**Sus scrofa GFM1 Elongation factor G, mitochondrial [I3LKJ6]**

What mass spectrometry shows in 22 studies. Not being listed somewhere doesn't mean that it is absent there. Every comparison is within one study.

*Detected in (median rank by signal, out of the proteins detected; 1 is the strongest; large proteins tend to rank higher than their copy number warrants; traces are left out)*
anterior pituitary cells [#390 of 6400 (1 study)]
sperm [#340 of 1700 (1 study)]
oocytes [#350 of 1700 (1 study)]
granulosa cells [#630 of 3100 (1 study)]
left ventricle [#850 of 5000 (1 study)]
left atrium [#930 of 5200 (1 study)]
IPEC-J2 cells [#590 of 2000 (1 study)]
IPEC-J2 cells (Sus scrofa with Salmonella enterica) [#610 of 2100 (1 study)]
right ventricle [#980 of 5000 (1 study)]
kidney [#860 of 3300 (1 study)]
right atrium [#1100 of 5200 (1 study)]
pituitary gland [#1400 of 6400 (1 study)]
proximal colon [#1200 of 3500 (1 study)]
stomach fundus [#1100 of 2400 (1 study)]
sperm [#940 of 1800 (1 study)]
liver [#1800 of 5600 (1 study)]
endometrium [#1700 of 5100 (1 study)]
caudate nucleus [#1800 of 5100 (1 study)]
jejunum [#1600 of 3500 (1 study)]
pancreas [#2100 of 6000 (1 study)]
artery [#1200 of 2100 (1 study)]
stomach pylorus [#1500 of 3000 (1 study)]
cerebral cortex [#1900 of 4600 (1 study)]
skeletal muscle [#1600 of 3000 (1 study)]
heart left ventricle [#1800 of 3500 (1 study)]
ileum [#1800 of 3300 (1 study)]
heart [#1500 of 2400 (1 study)]
duodenum [#1900 of 3500 (1 study)]
longissimus dorsi muscle [#2300 of 5100 (1 study)]
peripheral blood mononuclear cells [#1900 of 2800 (1 study)]
lung [#2600 of 4600 (1 study)]
lung [#3200 of 6100 (1 study)]

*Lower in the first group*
longissimus dorsi muscle of large-body Lijiang pigs; 6 months vs 0 months old, large-body Lijiang pigs: 1.9x (n=3)
longissimus dorsi muscle of small-body Lijiang pigs; 6 months vs 0 months old, small-body Lijiang pigs: 2.1x (n=3)
skeletal muscle (tibialis cranialis) of 3.5-month-old pigs; Duchenne muscular dystrophy model (DMD exon 52 deletion) vs wild type: 1.6x (n=3)